## Homo sapiens CCS (Copper chaperone for superoxide dismutase) (entries 1 to 233 of 701)

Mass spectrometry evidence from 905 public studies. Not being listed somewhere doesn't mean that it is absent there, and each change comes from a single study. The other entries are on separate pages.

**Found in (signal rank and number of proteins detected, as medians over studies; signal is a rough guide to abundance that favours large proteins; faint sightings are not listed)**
* Huh7 xenograft tumor (Homo sapiens with Mus musculus) — no. 180 of 4400 (1 study)
* reticulocytes — no. 110 of 1200 (1 study)
* blastocyst — no. 390 of 5800 (1 study)
* AMO-1 cells — no. 390 of 5300 (1 study)
* stem cell-derived cardiomyocyte aggregates — no. 380 of 4000 (1 study)
* 2-cell embryo — no. 480 of 6100 (1 study)
* red blood cells — no. 140 of 520 (8 studies, middle half 130 to 180)
* germinal vesicle oocytes — no. 490 of 6000 (1 study)
* bone marrow reticulocytes — no. 270 of 1700 (1 study)
* visceral adipose tissue — no. 280 of 1600 (1 study)
* skull bone marrow — no. 550 of 4300 (1 study)
* pelvis bone marrow — no. 680 of 5500 (1 study)
* conventional CD4+ T cells — no. 540 of 3000 (1 study)
* skull — no. 640 of 4200 (2 studies, 600 to 680)
* vertebra — no. 770 of 5700 (1 study)
* Huh-7 Lunet cells — no. 570 of 2700 (1 study)
* thrombus — no. 480 of 1800 (2 studies, 470 to 480)
* NCH82 cells — no. 600 of 2600 (1 study)
* meninges — no. 660 of 3100 (1 study)
* Huh7 cells (Homo sapiens with Poliovirus) — no. 520 of 1800 (1 study)
* regulatory T cells — no. 680 of 3100 (1 study)
* choroid plexus organoids — no. 980 of 6300 (1 study)
* motor cortex — no. 710 of 3000 (1 study)
* SK-BR-3 cells — no. 990 of 5600 (3 studies, 160 to 2600)
* vertebra bone marrow — no. 1000 of 5400 (1 study)
* pelvis — no. 1000 of 5400 (1 study)
* platelets — no. 760 of 3100 (7 studies, 500 to 920)
* primary hepatocytes — no. 960 of 4900 (3 studies, 940 to 1200)
* umbilical cord blood — no. 650 of 2200 (1 study)
* anterior lens capsule — no. 1100 of 5500 (1 study)
* blood — no. 440 of 950 (3 studies, 220 to 440)
* pancreas — no. 1200 of 6200 (3 studies, 600 to 2100)
* VL-17A cells — no. 1200 of 6100 (1 study)
* stem cell-derived islets — no. 1000 of 4700 (1 study)
* H1975 cells — no. 840 of 3000 (1 study)
* sonicate fluid — no. 490 of 1000 (1 study)
* iPSC-derived midbrain dopaminergic neurons — no. 1300 of 6800 (2 studies, 840 to 1700)
* leukemic stem/progenitor cells — no. 1400 of 7800 (1 study)
* mural thrombus — no. 670 of 1700 (1 study)
* mobilized peripheral blood CD34+ cells — no. 1500 of 8300 (1 study)
* blood platelets — no. 820 of 2600 (4 studies, 620 to 1300)
* T-ALL cells — no. 1400 of 7500 (1 study)
* peripheral blood mononuclear cells — no. 1300 of 5900 (5 studies, 700 to 2300)
* SNU-387 cells — no. 1300 of 6300 (2 studies, 600 to 2000)
* OPM-2 cells — no. 1500 of 8100 (1 study)
* bile — no. 750 of 2000 (2 studies, 200 to 1300)
* NCI-H1975 cells — no. 1300 of 5500 (2 studies, 1200 to 1300)
* urothelial tumor cells — no. 1100 of 3700 (1 study)
* Huh7 cells — no. 1400 of 6500 (14 studies, middle half 820 to 2700)
* sweat — no. 540 of 920 (2 studies, 540 to 550)
* NIH:OVCAR-3 cells — no. 1300 of 4900 (1 study)
* naive B cells — no. 1000 of 3300 (2 studies, 830 to 1300)
* articular chondrocytes — no. 1600 of 7200 (1 study)
* melanoma — no. 1600 of 7300 (3 studies, 380 to 2900)
* Huh7 cells (Homo sapiens with Zika virus) — no. 790 of 1800 (1 study)
* NCI-H2030 cells — no. 1500 of 6200 (1 study)
* liver — no. 1300 of 4800 (17 studies, middle half 1000 to 1700)
* ovary — no. 1100 of 3600 (2 studies, 990 to 1300)
* luminal progenitor cells — no. 1500 of 5800 (1 study)
* aortic smooth muscle cells — no. 1400 of 5300 (1 study)
* melanoma tumor — no. 1000 of 2700 (1 study)
* brain organoids (Homo sapiens with Oropouche virus) — no. 1400 of 5200 (1 study)
* LPS141 cells — no. 1600 of 6600 (1 study)
* neuroepithelial stem cells — no. 1100 of 3200 (1 study)
* subcutaneous adipose tissue — no. 1200 of 3900 (3 studies, 400 to 2300)
* breast — no. 1500 of 5900 (3 studies, 1500 to 2100)
* RPMI-8226 cells — no. 1600 of 6200 (2 studies, 1400 to 1700)
* synovial fibroblasts — no. 1300 of 4100 (2 studies, 1100 to 1400)
* chronic lymphocytic leukemia cells — no. 1200 of 3800 (3 studies, 920 to 1400)
* AML blasts — no. 1500 of 5800 (2 studies, 980 to 2100)
* KURAMOCHI cells — no. 1400 of 5100 (1 study)
* uterine fluid — no. 1000 of 2400 (1 study)
* Hep3B2.1-7 cells — no. 1700 of 6600 (1 study)
* pancreatic neuroendocrine neoplasm — no. 1700 of 7000 (1 study)
* MDA-MB-415 cells — no. 1300 of 4000 (1 study)
* LP-1 cells — no. 1900 of 8100 (1 study)
* lymphoma cell lines — no. 2000 of 9100 (1 study)
* medulloblastoma tumor — no. 1900 of 8300 (1 study)
* umbilical vein endothelial cells — no. 1600 of 5900 (3 studies, 950 to 3200)
* lung adenocarcinoma cells — no. 1800 of 7100 (2 studies, 1700 to 1900)
* colon submucosa/wall — no. 1200 of 3000 (1 study)
* COR-L24 cells — no. 2000 of 8500 (1 study)
* iPSC-derived dopaminergic neurons — no. 2000 of 8800 (1 study)
* LNCaP cells — no. 1700 of 6300 (5 studies, 1400 to 2800)
* skin — no. 1500 of 4700 (5 studies, 1100 to 2000)
* SCaBER cells — no. 1600 of 5400 (1 study)
* ovarian clear cell carcinoma cells — no. 1700 of 6100 (1 study)
* urothelial tumoroids — no. 1400 of 3800 (1 study)
* cerebral organoids — no. 1700 of 6100 (7 studies, 960 to 2800)
* lung endothelial cells — no. 2000 of 8500 (1 study)
* bone marrow plasma cells — no. 1600 of 4900 (2 studies, 1500 to 1600)
* pancreatic stellate cells — no. 720 of 1000 (1 study)
* VCaP cells — no. 1800 of 6300 (2 studies, 1500 to 2000)
* U-87 MG cells — no. 1900 of 7400 (3 studies, 1300 to 4600)
* drain fluid — no. 870 of 1500 (1 study)
* sperm — no. 1600 of 5000 (5 studies, 1200 to 2300)
* GAMG cells — no. 1900 of 7000 (2 studies, 1500 to 2300)
* jejunal mucosa — no. 1800 of 6400 (1 study)
* cerebral cortex — no. 1700 of 5600 (3 studies, 1600 to 2900)
* pericytes (Homo sapiens with Severe acute respiratory syndrome coronavirus 2) — no. 1900 of 6500 (1 study)
* kidney tubules — no. 1600 of 5000 (1 study)
* kidney organoids — no. 1400 of 3800 (2 studies, 890 to 2000)
* kidney endothelial cells — no. 2100 of 8500 (1 study)
* prostate cancer cells — no. 2100 of 8400 (2 studies, 1900 to 2300)
* PANC-1 and stellate cell co-culture — no. 1100 of 2200 (1 study)
* MRC-5 cells — no. 1800 of 5900 (1 study)
* trophectoderm-like cells — no. 2200 of 8600 (1 study)
* MD55A3 cells — no. 2000 of 7700 (1 study)
* ovarian tumor — no. 2000 of 7300 (3 studies, 1800 to 2700)
* T cells — no. 1300 of 3000 (3 studies, 970 to 1500)
* oocytes — no. 1000 of 1900 (1 study)
* heart left ventricle — no. 1700 of 5600 (2 studies, 1300 to 2200)
* colon organoids — no. 2000 of 7500 (1 study)
* bronchoalveolar lavage fluid — no. 1600 of 4600 (1 study)
* pancreatic islets — no. 1600 of 4700 (3 studies, 1500 to 2000)
* LNCaP AI cells — no. 1900 of 6700 (1 study)
* B cells — no. 1600 of 4400 (2 studies, 1200 to 1900)
* lymph node perfusate — no. 910 of 1500 (1 study)
* IGROV1 cells — no. 1700 of 5200 (1 study)
* A2780 cells — no. 2000 of 7300 (3 studies, 2000 to 3800)
* MM.1S cells — no. 1800 of 5900 (7 studies, 420 to 3800)
* H460 cells — no. 1900 of 6500 (1 study)
* MRC-5 cells (Homo sapiens with Simian adenovirus Y25 with Severe acute respiratory syndrome coronavirus 2) — no. 1800 of 5900 (1 study)
* Ewing sarcoma cells — no. 2000 of 7300 (1 study)
* thymus — no. 1300 of 3100 (1 study)
* epidermis — no. 1200 of 2400 (2 studies, 860 to 1500)
* LN-18 cells — no. 1100 of 2300 (1 study)
* myocardium — no. 1300 of 2800 (1 study)
* hippocampal graft (Homo sapiens with Mus musculus) — no. 2100 of 7600 (1 study)
* neural progenitor cells — no. 2100 of 7300 (3 studies, 2000 to 2300)
* monocytes — no. 1400 of 3400 (2 studies, 1200 to 1600)
* medulloblastoma — no. 2100 of 7700 (2 studies, 1900 to 2400)
* pericytes (Homo sapiens with Human immunodeficiency virus 1 with Severe acute respiratory syndrome coronavirus 2) — no. 2000 of 6500 (1 study)
* interventricular septum — no. 1800 of 5400 (1 study)
* B-ALL cells — no. 1000 of 1800 (1 study)
* NT2-D1 cells — no. 1700 of 4800 (1 study)
* exocrine pancreas — no. 1900 of 5800 (2 studies, 1800 to 1900)
* CD34+ hematopoietic stem/progenitor cells — no. 2100 of 7000 (1 study)
* aortic endothelial cells — no. 2300 of 8600 (1 study)
* NT2 cells — no. 1900 of 6100 (2 studies, 830 to 3000)
* neutrophils — no. 1600 of 3900 (2 studies, 1400 to 1700)
* CD4+CCR6+ T cells — no. 1800 of 5000 (1 study)
* seminal vesicle — no. 1100 of 1800 (1 study)
* brain endothelial cells — no. 2300 of 8500 (1 study)
* cardiac endothelial cells — no. 2300 of 8400 (1 study)
* TT cells — no. 2300 of 8100 (1 study)
* Panc-1 cells — no. 2000 of 6200 (6 studies, 1100 to 3700)
* meningioma — no. 1200 of 2100 (1 study)
* kidney tubulointerstitium — no. 2100 of 6800 (1 study)
* Huh7 cells (Homo sapiens with Dengue virus) — no. 1100 of 1800 (1 study)
* epithelial cells — no. 1400 of 2900 (1 study)
* hepatic progenitor cells — no. 1500 of 3400 (1 study)
* hepatocytes — no. 1500 of 3500 (7 studies, 1000 to 3600)
* HEL cells — no. 1900 of 5500 (1 study)
* jejunal enteroids — no. 2100 of 6700 (1 study)
* H441 cells — no. 2300 of 7700 (2 studies, 2200 to 2300)
* entorhinal cortex — no. 1800 of 4800 (1 study)
* skin mast cells — no. 1400 of 2900 (1 study)
* skin tumor — no. 2100 of 6500 (1 study)
* frontal cortex — no. 1700 of 4100 (3 studies, 1700 to 3400)
* iPSC-derived myoblasts — no. 2000 of 5700 (1 study)
* MCF-7 cells — no. 1900 of 5200 (22 studies, middle half 1500 to 2300)
* hESC-derived organoids — no. 2200 of 7200 (1 study)
* peripheral blood AML blasts — no. 1900 of 5500 (1 study)
* kidney — no. 1500 of 3200 (5 studies, 1000 to 2000)
* colorectal adenoma — no. 1900 of 5200 (2 studies, 1700 to 2100)
* SW48 cells — no. 1500 of 3400 (1 study)
* Purkinje cells — no. 1500 of 3400 (1 study)
* prostate cancer organoids — no. 2200 of 7100 (1 study)
* prostate — no. 1800 of 4700 (2 studies, 1600 to 2000)
* lung tumor — no. 2000 of 5700 (4 studies, 960 to 2400)
* breast tumor — no. 1700 of 4000 (4 studies, 840 to 2600)
* occipital artery — no. 1700 of 4200 (1 study)
* intestine — no. 1400 of 2600 (1 study)
* liver metastasis — no. 2200 of 7000 (1 study)
* transplanted colon organoids — no. 1800 of 4700 (1 study)
* bone marrow mesenchymal stromal cells — no. 2000 of 5800 (1 study)
* DAOY cells — no. 2100 of 5900 (2 studies, 1200 to 2900)
* A549 cells — no. 2200 of 6500 (23 studies, middle half 1800 to 2700)
* Huh7 cells (Homo sapiens with SARS coronavirus) — no. 2200 of 6500 (1 study)
* EA.hy926 cells — no. 2400 of 7900 (2 studies, 2000 to 2800)
* liver spheroids — no. 2100 of 5900 (1 study)
* HUVEC — no. 2400 of 7500 (4 studies, 1700 to 2500)
* temporal artery — no. 1800 of 4200 (1 study)
* left atrium — no. 2000 of 5300 (1 study)
* liver endothelial cells — no. 2500 of 8400 (1 study)
* iPSC-derived cardiomyocyte differentiation culture — no. 1800 of 4400 (1 study)
* iPSC-derived astrocytes (Homo sapiens with JC polyomavirus) — no. 2400 of 7600 (1 study)
* HT-29 cells — no. 2400 of 7500 (5 studies, 1900 to 4400)
* monocyte-derived macrophages — no. 2100 of 5700 (7 studies, 460 to 3500)
* substantia nigra — no. 1900 of 5000 (2 studies, 1900 to 2000)
* blood outgrowth endothelial cells — no. 2500 of 8300 (1 study)
* cultured adipocytes — no. 2100 of 6000 (1 study)
* HepaRG cells — no. 1200 of 1900 (2 studies, 1200 to 1300)
* valve interstitial cells — no. 2400 of 7600 (1 study)
* differentiated neurons — no. 1600 of 3200 (1 study)
* keratinocytes — no. 1800 of 4000 (4 studies, 520 to 2900)
* endothelial colony forming cells — no. 2500 of 8300 (1 study)
* skeletal muscle — no. 1500 of 2800 (8 studies, middle half 1400 to 1800)
* lung — no. 1700 of 3900 (8 studies, middle half 1200 to 1900)
* left ventricle — no. 2000 of 5000 (5 studies, 1800 to 3100)
* SeAx cells — no. 1700 of 3500 (1 study)
* skin fibroblasts — no. 1900 of 4500 (6 studies, 1500 to 2500)
* NCI-H838 cells — no. 1600 of 3100 (1 study)
* cancer-associated fibroblasts — no. 2300 of 6700 (2 studies, 1400 to 3200)
* tumor interstitial fluid — no. 1300 of 2200 (1 study)
* foreskin fibroblasts — no. 2400 of 7200 (1 study)
* skeletal muscle fibers — no. 1300 of 2000 (2 studies, 1100 to 1500)
* Panc 10.05 cells — no. 2100 of 5500 (1 study)
* colorectal tumor — no. 1800 of 4000 (3 studies, 180 to 2600)
* SW480 cells — no. 2400 of 7400 (6 studies, 1800 to 3700)
* glioblastoma cells — no. 2300 of 6800 (4 studies, 1400 to 3700)
* BeWo b30 cells — no. 1800 of 4000 (1 study)
* iPSC-derived cardiomyocytes — no. 2200 of 6000 (5 studies, 1400 to 3600)
* ovarian carcinoma — no. 1900 of 4400 (1 study)
* peripheral blood leukemia cells — no. 2100 of 5600 (3 studies, 1600 to 2500)
* SNU-423 cells — no. 2300 of 6600 (1 study)
* aortic valve — no. 1800 of 3800 (1 study)
* urinary bladder — no. 1900 of 4600 (1 study)
* double-positive cells — no. 2200 of 5800 (1 study)
* right atrium — no. 2100 of 5200 (2 studies)
* KBM-7 cells — no. 2500 of 7500 (1 study)
* H1299 cells — no. 2400 of 7300 (3 studies, 1500 to 2900)
* U2OS cells — no. 2500 of 7400 (9 studies, middle half 2200 to 3900)
* skin organoid epidermis — no. 2400 of 7100 (1 study)
* AML cells — no. 2200 of 6000 (3 studies, 1100 to 4200)
* DU145 cells — no. 2300 of 6200 (2 studies, 2100 to 2400)
* pancreatic tumor — no. 2600 of 8200 (2 studies, 930 to 4300)
* synovial membrane — no. 2400 of 7000 (1 study)
* SK-N-BE(2) cells — no. 2300 of 6600 (2 studies, 2100 to 2600)
* CD34+ bone marrow cells — no. 1900 of 4100 (1 study)
* CaOV3 cells — no. 2100 of 5000 (1 study)
* adrenal gland — no. 2300 of 6300 (3 studies, 1700 to 4300)